# Protein content of differentiated human HepaRG liver cells under DMSO vehicle [1-256 of 2049]

HepaRG is a human liver progenitor cell line. After several weeks in DMSO-containing medium it differentiates into a mixed culture of hepatocyte-like and biliary-like cells that express many drug-metabolising enzymes. These cells were differentiated and then kept for 24 hours in the DMSO vehicle used to deliver mycotoxins, and the cell content was analysed.

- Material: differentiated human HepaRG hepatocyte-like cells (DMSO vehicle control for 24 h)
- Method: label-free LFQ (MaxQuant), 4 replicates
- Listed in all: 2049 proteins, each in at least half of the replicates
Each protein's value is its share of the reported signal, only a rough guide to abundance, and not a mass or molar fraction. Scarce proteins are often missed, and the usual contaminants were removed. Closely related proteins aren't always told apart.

1. PPIA – Peptidyl-prolyl cis-trans isomerase A [P62937]	2.3%
2. GSTA1 – Glutathione S-transferase A1 [P08263]	2.1%
3. AKR1C1 – Aldo-keto reductase family 1 member C1 [Q04828]	2%
4. AKR1C2 – Aldo-keto reductase family 1 member C2 [P52895]	1.7%
5. ENO1 – Alpha-enolase [P06733]	1.5%
6. ACTG1 – Actin, cytoplasmic 2 [P63261]	1.4%
7. CES1 – Liver carboxylesterase 1 [P23141]	1.2%
8. GAPDH – Glyceraldehyde-3-phosphate dehydrogenase [P04406]	1.2%
9. EEF1A1/EEF1A1P5 – Elongation factor 1-alpha 1 [P68104]	1.1%
10. ATP5F1B – ATP synthase F(1) complex subunit beta, mitochondrial [P06576]	1.1%
11. AKR1D1 – Aldo-keto reductase family 1 member D1 [P51857]	0.89%
12. ANXA2/ANXA2P2 – Annexin A2 [P07355]	0.83%
13. MDH2 – Malate dehydrogenase, mitochondrial [P40926]	0.78%
14. ALDH1A1 – Aldehyde dehydrogenase 1A1 [P00352]	0.78%
15. ATP5F1A – ATP synthase F(1) complex subunit alpha, mitochondrial [P25705]	0.73%
16. PRDX1 – Peroxiredoxin-1 [Q06830]	0.68%
17. PEBP1 – Phosphatidylethanolamine-binding protein 1 [P30086]	0.61%
18. AKR1C3 – Aldo-keto reductase family 1 member C3 [P42330]	0.59%
19. TUBB4B – Tubulin beta-4B chain [P68371]	0.59%
20. TUBA1B – Tubulin alpha-1B chain [P68363]	0.55%
21. ADH1B – All-trans-retinol dehydrogenase [NAD(+)] ADH1B [P00325]	0.55%
22. PKM – Pyruvate kinase PKM [P14618]	0.53%
23. YWHAZ – 14-3-3 protein zeta/delta [P63104]	0.53%
24. HSPD1 – 60 kDa heat shock protein, mitochondrial [P10809]	0.51%
25. PGK1 – Phosphoglycerate kinase 1 [P00558]	0.51%
26. KRT8 – Keratin, type II cytoskeletal 8 [P05787]	0.48%
27. TXN – Thioredoxin [P10599]	0.47%
28. AKR1B10 – Aldo-keto reductase family 1 member B10 [O60218]	0.47%
29. HSPA8 – Heat shock cognate 71 kDa protein [P11142]	0.45%
30. LDHA – L-lactate dehydrogenase A chain [P00338]	0.45%
31. SOD2 – Superoxide dismutase [Mn], mitochondrial [P04179]	0.45%
32. HSPA5 – Endoplasmic reticulum chaperone BiP [P11021]	0.42%
33. PRDX6 – Peroxiredoxin-6 [P30041]	0.41%
34. PFN1 – Profilin-1 [P07737]	0.4%
35. SLC25A5 – ADP/ATP translocase 2 [P05141]	0.4%
36. MIF – Macrophage migration inhibitory factor [P14174]	0.39%
37. PTGR1 – Prostaglandin reductase 1 [Q14914]	0.39%
38. P4HB – Protein disulfide-isomerase [P07237]	0.37%
39. TKT – Transketolase [P29401]	0.37%
40. UGT1A6 – UDP-glucuronosyltransferase 1A6 [P19224]	0.34%
41. ANXA5 – Annexin A5 [P08758]	0.34%
42. CFL1 – Cofilin-1 [P23528]	0.34%
43. TUBB – Tubulin beta chain [P07437]	0.34%
44. COX5A – Cytochrome c oxidase subunit 5A, mitochondrial [P20674]	0.33%
45. CALM3/CALM2/CALM1 – Calmodulin-3 [P0DP25]	0.33%
46. GATM – Glycine amidinotransferase, mitochondrial [P50440]	0.33%
47. HSPE1 – 10 kDa heat shock protein, mitochondrial [P61604]	0.32%
48. TMSB4X – Thymosin beta-4 [P62328]	0.32%
49. EPHX1 – Epoxide hydrolase 1 [P07099]	0.31%
50. IDH1 – Isocitrate dehydrogenase [NADP] cytoplasmic [O75874]	0.31%
51. G6PD – Glucose-6-phosphate 1-dehydrogenase [P11413]	0.31%
52. PRDX3 – Thioredoxin-dependent peroxide reductase, mitochondrial [P30048]	0.3%
53. TST – Thiosulfate sulfurtransferase [Q16762]	0.3%
54. KRT18 – Keratin, type I cytoskeletal 18 [P05783]	0.3%
55. PGAM1 – Phosphoglycerate mutase 1 [P18669]	0.29%
56. HSP90B1 – Endoplasmin [P14625]	0.28%
57. CTSD – Cathepsin D [P07339]	0.27%
58. ALDH2 – Aldehyde dehydrogenase, mitochondrial [P05091]	0.27%
59. HSP90AB1 – Heat shock protein HSP 90-beta [P08238]	0.27%
60. VDAC1 – Non-selective voltage-gated ion channel VDAC1 [P21796]	0.27%
61. COX6B1 – Cytochrome c oxidase subunit 6B1 [P14854]	0.26%
62. NME2/NME2P1 – Nucleoside diphosphate kinase B [P22392]	0.26%
63. MAOA – Amine oxidase [flavin-containing] A [P21397]	0.25%
64. PRDX5 – Peroxiredoxin-5, mitochondrial [P30044]	0.25%
65. ALDOA – Fructose-bisphosphate aldolase A [P04075]	0.25%
66. PDIA3 – Protein disulfide-isomerase A3 [P30101]	0.24%
67. YWHAE – 14-3-3 protein epsilon [P62258]	0.24%
68. CYB5A – Cytochrome b5 [P00167]	0.24%
69. ASS1 – Argininosuccinate synthase [P00966]	0.24%
70. GPI – Glucose-6-phosphate isomerase [P06744]	0.23%
71. VDAC2 – Non-selective voltage-gated ion channel VDAC2 [P45880]	0.23%
72. PARK7 – Parkinson disease protein 7 [Q99497]	0.22%
73. S100A10 – Protein S100-A10 [P60903]	0.21%
74. PEX11B – Peroxisomal membrane protein 11B [O96011]	0.21%
75. SLC25A3 – Solute carrier family 25 member 3 [Q00325]	0.21%
76. CALR – Calreticulin [P27797]	0.21%
77. UGDH – UDP-glucose 6-dehydrogenase [O60701]	0.21%
78. ALDH6A1 – Methylmalonate-semialdehyde/malonate-semialdehyde dehydrogenase [acylating], mitochondrial [Q02252]	0.21%
79. NOD2 – Nucleotide-binding oligomerization domain-containing protein 2 [Q9HC29]	0.21%
80. DECR1 – 2,4-dienoyl-CoA reductase [(3E)-enoyl-CoA-producing], mitochondrial [Q16698]	0.2%
81. MAOB – Amine oxidase [flavin-containing] B [P27338]	0.19%
82. ACAT1 – Acetyl-CoA acetyltransferase, mitochondrial [P24752]	0.19%
83. ATP5F1C – ATP synthase F(1) complex subunit gamma, mitochondrial [P36542]	0.19%
84. ACO2 – Aconitate hydratase, mitochondrial [Q99798]	0.19%
85. HINT1 – Adenosine 5'-monophosphoramidase HINT1 [P49773]	0.19%
86. GSTA2 – Glutathione S-transferase A2 [P09210]	0.19%
87. TUBB8 – Tubulin beta-8 chain [Q3ZCM7]	0.19%
88. GSTK1 – Glutathione S-transferase kappa 1 [Q9Y2Q3]	0.19%
89. ALB – Albumin [P02768]	0.19%
90. BLVRB – Flavin reductase (NADPH) [P30043]	0.18%
91. DDT/DDTL – D-dopachrome decarboxylase [P30046]	0.18%
92. TPM3 – Tropomyosin alpha-3 chain [P06753]	0.18%
93. ACSM2A – Acyl-coenzyme A synthetase ACSM2A, mitochondrial [Q08AH3]	0.18%
94. ATP5PO – ATP synthase peripheral stalk subunit OSCP, mitochondrial [P48047]	0.18%
95. MT-CO2 – Cytochrome c oxidase subunit 2 [P00403]	0.18%
96. COX5B – Cytochrome c oxidase subunit 5B, mitochondrial [P10606]	0.17%
97. GLRX – Glutaredoxin-1 [P35754]	0.17%
98. PRDX2 – Peroxiredoxin-2 [P32119]	0.17%
99. CTSB – Cathepsin B [P07858]	0.17%
100. ATP5F1D – ATP synthase F(1) complex subunit delta, mitochondrial [P30049]	0.17%
101. FASN – Fatty acid synthase [P49327]	0.17%
102. TUFM – Elongation factor Tu, mitochondrial [P49411]	0.17%
103. NAMPT – Nicotinamide phosphoribosyltransferase [P43490]	0.17%
104. ACAA2 – 3-ketoacyl-CoA thiolase, mitochondrial [P42765]	0.17%
105. ACSL1 – Long-chain-fatty-acid--CoA ligase 1 [P33121]	0.17%
106. HADHB – Trifunctional enzyme subunit beta, mitochondrial [P55084]	0.17%
107. CYP3A5 – Cytochrome P450 3A5 [P20815]	0.16%
108. NNMT – Nicotinamide N-methyltransferase [P40261]	0.16%
109. PCK2 – Phosphoenolpyruvate carboxykinase [GTP], mitochondrial [Q16822]	0.16%
110. AKR1A1 – Aldo-keto reductase family 1 member A1 [P14550]	0.16%
111. RIDA – 2-iminobutanoate/2-iminopropanoate deaminase [P52758]	0.16%
112. ETFA – Electron transfer flavoprotein subunit alpha, mitochondrial [P13804]	0.16%
113. EIF5A/EIF5AL1/EIF5A2 – Eukaryotic translation initiation factor 5A-1 [P63241]	0.16%
114. ECHS1 – Enoyl-CoA hydratase, mitochondrial [P30084]	0.16%
115. EEF2 – Elongation factor 2 [P13639]	0.16%
116. AKR7A3 – Aldo-keto reductase family 7 member A3 [O95154]	0.16%
117. ALDOB – Fructose-bisphosphate aldolase B [P05062]	0.15%
118. ATP5ME – ATP synthase F(0) complex subunit e, mitochondrial [P56385]	0.15%
119. TPI1 – Triosephosphate isomerase [P60174]	0.15%
120. HSP90AA1 – Heat shock protein HSP 90-alpha [P07900]	0.15%
121. TMT1B – Thiol S-methyltransferase TMT1B [Q6UX53]	0.15%
122. DPYSL2 – Dihydropyrimidinase-related protein 2 [Q16555]	0.15%
123. COX4I1 – Cytochrome c oxidase subunit 4 isoform 1, mitochondrial [P13073]	0.15%
124. ETFB – Electron transfer flavoprotein subunit beta [P38117]	0.15%
125. MDH1 – Malate dehydrogenase, cytoplasmic [P40925]	0.14%
126. ACADVL – Very long-chain specific acyl-CoA dehydrogenase, mitochondrial [P49748]	0.14%
127. HSPB1 – Heat shock protein beta-1 [P04792]	0.14%
128. DLD – Dihydrolipoyl dehydrogenase, mitochondrial [P09622]	0.14%
129. HADHA – Trifunctional enzyme subunit alpha, mitochondrial [P40939]	0.14%
130. HSPA9 – Stress-70 protein, mitochondrial [P38646]	0.14%
131. GBE1 – 1,4-alpha-glucan-branching enzyme [Q04446]	0.14%
132. IDH2 – Isocitrate dehydrogenase [NADP], mitochondrial [P48735]	0.14%
133. HNRNPK – Heterogeneous nuclear ribonucleoprotein K [P61978]	0.14%
134. PPIB – Peptidyl-prolyl cis-trans isomerase B [P23284]	0.14%
135. MSN – Moesin [P26038]	0.14%
136. GOT2 – Aspartate aminotransferase, mitochondrial [P00505]	0.13%
137. DCXR – L-xylulose reductase [Q7Z4W1]	0.13%
138. AK2 – Adenylate kinase 2, mitochondrial [P54819]	0.13%
139. RPLP1 – Large ribosomal subunit protein P1 [P05386]	0.13%
140. AHNAK – Neuroblast differentiation-associated protein AHNAK [Q09666]	0.13%
141. CYP3A4 – Cytochrome P450 3A4 [P08684]	0.13%
142. YWHAB – 14-3-3 protein beta/alpha [P31946]	0.13%
143. EEF1B2 – Elongation factor 1-beta [P24534]	0.13%
144. ATP5PD – ATP synthase peripheral stalk subunit d, mitochondrial [O75947]	0.13%
145. HSPA6 – Heat shock 70 kDa protein 6 [P17066]	0.13%
146. ECH1 – Delta(3,5)-Delta(2,4)-dienoyl-CoA isomerase, mitochondrial [Q13011]	0.12%
147. MT2A/MT1G – Metallothionein-2 [P02795]	0.12%
148. RPL21 – Large ribosomal subunit protein eL21 [P46778]	0.12%
149. SLC25A4 – ADP/ATP translocase 1 [P12235]	0.12%
150. MYL6 – Myosin light polypeptide 6 [P60660]	0.12%
151. GSTO1 – Glutathione S-transferase omega-1 [P78417]	0.12%
152. RPS6 – Small ribosomal subunit protein eS6 [P62753]	0.12%
153. ALDH4A1 – Delta-1-pyrroline-5-carboxylate dehydrogenase, mitochondrial [P30038]	0.12%
154. HADH – Hydroxyacyl-coenzyme A dehydrogenase, mitochondrial [Q16836]	0.12%
155. RPSA – Small ribosomal subunit protein uS2 [P08865]	0.12%
156. GOT1 – Aspartate aminotransferase, cytoplasmic [P17174]	0.12%
157. MGST1 – Microsomal glutathione S-transferase 1 [P10620]	0.12%
158. MRPL12 – Large ribosomal subunit protein bL12m [P52815]	0.12%
159. EEF1G – Elongation factor 1-gamma [P26641]	0.12%
160. ACSM2B – Acyl-coenzyme A synthetase ACSM2B, mitochondrial [Q68CK6]	0.12%
161. TALDO1 – Transaldolase [P37837]	0.11%
162. RAN – GTP-binding nuclear protein Ran [P62826]	0.11%
163. TPP1 – Tripeptidyl-peptidase 1 [O14773]	0.11%
164. CYB5R3 – NADH-cytochrome b5 reductase 3 [P00387]	0.11%
165. EIF4A1 – Eukaryotic initiation factor 4A-I [P60842]	0.11%
166. COX6C – Cytochrome c oxidase subunit 6C [P09669]	0.11%
167. CANX – Calnexin [P27824]	0.11%
168. GLUD1 – Glutamate dehydrogenase 1, mitochondrial [P00367]	0.11%
169. ALDH7A1 – Alpha-aminoadipic semialdehyde dehydrogenase [P49419]	0.11%
170. RPL27 – Large ribosomal subunit protein eL27 [P61353]	0.11%
171. FKBP5 – Peptidyl-prolyl cis-trans isomerase FKBP5 [Q13451]	0.11%
172. RPS4X – Small ribosomal subunit protein eS4, X isoform [P62701]	0.11%
173. CAVIN1 – Caveolae-associated protein 1 [Q6NZI2]	0.11%
174. RPS20 – Small ribosomal subunit protein uS10 [P60866]	0.11%
175. CBR1 – Carbonyl reductase [NADPH] 1 [P16152]	0.11%
176. HSPA1B/HSPA1A – Heat shock 70 kDa protein 1B [P0DMV9]	0.11%
177. DLST – Dihydrolipoyllysine-residue succinyltransferase component of 2-oxoglutarate dehydrogenase complex, mitochondrial [P36957]	0.11%
178. ALDH1L1 – Cytosolic 10-formyltetrahydrofolate dehydrogenase [O75891]	0.11%
179. GLO1 – Lactoylglutathione lyase [Q04760]	0.11%
180. SFN – 14-3-3 protein sigma [P31947]	0.1%
181. ECHDC3 – Enoyl-CoA hydratase domain-containing protein 3, mitochondrial [Q96DC8]	0.1%
182. GANAB – Neutral alpha-glucosidase AB [Q14697]	0.1%
183. CS – Citrate synthase, mitochondrial [O75390]	0.1%
184. NIPSNAP1 – Protein NipSnap homolog 1 [Q9BPW8]	0.1%
185. SH3BGRL3 – SH3 domain-binding glutamic acid-rich-like protein 3 [Q9H299]	0.1%
186. PRKAR2A – cAMP-dependent protein kinase type II-alpha regulatory subunit [P13861]	0.1%
187. HSD17B4 – Peroxisomal multifunctional enzyme type 2 [P51659]	0.1%
188. NPM1 – Nucleophosmin [P06748]	0.1%
189. ESD – S-formylglutathione hydrolase [P10768]	0.1%
190. ACADM – Medium-chain specific acyl-CoA dehydrogenase, mitochondrial [P11310]	0.1%
191. RPS8 – Small ribosomal subunit protein eS8 [P62241]	0.1%
192. ACY1 – Aminoacylase-1 [Q03154]	0.1%
193. SLC25A6 – ADP/ATP translocase 3 [P12236]	0.1%
194. RPLP2 – Large ribosomal subunit protein P2 [P05387]	0.1%
195. FH – Fumarate hydratase, mitochondrial [P07954]	0.1%
196. GRHPR – Glyoxylate reductase/hydroxypyruvate reductase [Q9UBQ7]	0.1%
197. ALDH3A2 – Aldehyde dehydrogenase family 3 member A2 [P51648]	0.099%
198. RPS12 – Small ribosomal subunit protein eS12 [P25398]	0.099%
199. CAT – Catalase [P04040]	0.098%
200. SET/SETSIP – Protein SET [Q01105]	0.098%
201. VCP – Transitional endoplasmic reticulum ATPase [P55072]	0.097%
202. RPN1 – Dolichyl-diphosphooligosaccharide--protein glycosyltransferase subunit 1 [P04843]	0.097%
203. RPS3A – Small ribosomal subunit protein eS1 [P61247]	0.096%
204. COX7A2 – Cytochrome c oxidase subunit 7A2, mitochondrial [P14406]	0.095%
205. ATP5PB – ATP synthase peripheral stalk subunit b, mitochondrial [P24539]	0.095%
206. ATP5MF – ATP synthase F(0) complex subunit f, mitochondrial [P56134]	0.095%
207. APMAP – Adipocyte plasma membrane-associated protein [Q9HDC9]	0.095%
208. MAT1A – S-adenosylmethionine synthase isoform type-1 [Q00266]	0.094%
209. TPT1 – Translationally-controlled tumor protein [P13693]	0.094%
210. SDHA – Succinate dehydrogenase [ubiquinone] flavoprotein subunit, mitochondrial [P31040]	0.094%
211. CMPK1 – UMP-CMP kinase [P30085]	0.094%
212. SELENBP1 – Methanethiol oxidase [Q13228]	0.094%
213. RPL7 – Large ribosomal subunit protein uL30 [P18124]	0.093%
214. S100A11 – Protein S100-A11 [P31949]	0.093%
215. RPL10 – Large ribosomal subunit protein uL16 [P27635]	0.092%
216. KRT19 – Keratin, type I cytoskeletal 19 [P08727]	0.092%
217. NCL – Nucleolin [P19338]	0.091%
218. MYH9 – Myosin-9 [P35579]	0.091%
219. ATP5MG – ATP synthase F(0) complex subunit g, mitochondrial [O75964]	0.091%
220. APRT – Adenine phosphoribosyltransferase [P07741]	0.09%
221. RPL13 – Large ribosomal subunit protein eL13 [P26373]	0.09%
222. B2M – Beta-2-microglobulin [P61769]	0.088%
223. ATP5PF – ATP synthase peripheral stalk subunit F6, mitochondrial [P18859]	0.088%
224. RPL14 – Large ribosomal subunit protein eL14 [P50914]	0.088%
225. TXNRD1 – Thioredoxin reductase 1, cytoplasmic [Q16881]	0.088%
226. FDPS – Farnesyl pyrophosphate synthase [P14324]	0.087%
227. PDIA4 – Protein disulfide-isomerase A4 [P13667]	0.087%
228. COPA – Coatomer subunit alpha [P53621]	0.086%
229. MTCH2 – Mitochondrial carrier homolog 2 [Q9Y6C9]	0.086%
230. PHB1 – Prohibitin 1 [P35232]	0.086%
231. YWHAG – 14-3-3 protein gamma [P61981]	0.086%
232. SCP2 – Sterol carrier protein 2 [P22307]	0.086%
233. ERP29 – Endoplasmic reticulum resident protein 29 [P30040]	0.086%
234. RPS11 – Small ribosomal subunit protein uS17 [P62280]	0.086%
235. RPL6 – Large ribosomal subunit protein eL6 [Q02878]	0.086%
236. ANXA1 – Annexin A1 [P04083]	0.086%
237. TXNDC17 – Thioredoxin domain-containing protein 17 [Q9BRA2]	0.085%
238. EHHADH – Peroxisomal bifunctional enzyme [Q08426]	0.085%
239. RPL13A – Large ribosomal subunit protein uL13 [P40429]	0.085%
240. RPL17 – Large ribosomal subunit protein uL22 [P18621]	0.085%
241. RPS7 – Small ribosomal subunit protein eS7 [P62081]	0.085%
242. PRKCSH – Glucosidase 2 subunit beta [P14314]	0.084%
243. PGD – 6-phosphogluconate dehydrogenase, decarboxylating [P52209]	0.083%
244. RPL10A – Large ribosomal subunit protein uL1 [P62906]	0.082%
245. ACTN4 – Alpha-actinin-4 [O43707]	0.081%
246. RPS2 – Small ribosomal subunit protein uS5 [P15880]	0.081%
247. SLC25A1 – Tricarboxylate transport protein, mitochondrial [P53007]	0.081%
248. TUBA1C – Tubulin alpha-1C chain [Q9BQE3]	0.081%
249. UBA1 – Ubiquitin-like modifier-activating enzyme 1 [P22314]	0.081%
250. RPL12 – Large ribosomal subunit protein uL11 [P30050]	0.081%
251. UQCRC1 – Cytochrome b-c1 complex subunit 1, mitochondrial [P31930]	0.08%
252. RPS15 – Small ribosomal subunit protein uS19 [P62841]	0.08%
253. UQCRB – Cytochrome b-c1 complex subunit 7 [P14927]	0.08%
254. SUCLG2 – Succinate--CoA ligase [GDP-forming] subunit beta, mitochondrial [Q96I99]	0.079%
255. TMT1A – Thiol S-methyltransferase TMT1A [Q9H8H3]	0.079%
256. RPL24 – Large ribosomal subunit protein eL24 [P83731]	0.079%

Phase I and II detoxification enzymes rank high, including glutathione S-transferase A1, several aldo-keto reductases (AKR1C1–3, AKR1D1, AKR1B10), liver carboxylesterase CES1, ADH1B, EPHX1 and UGT1A6. This fits the liver-like metabolic character of differentiated HepaRG cells. Glycolytic enzymes, cytoskeletal proteins and mitochondrial ATP synthase fill out the top of the list.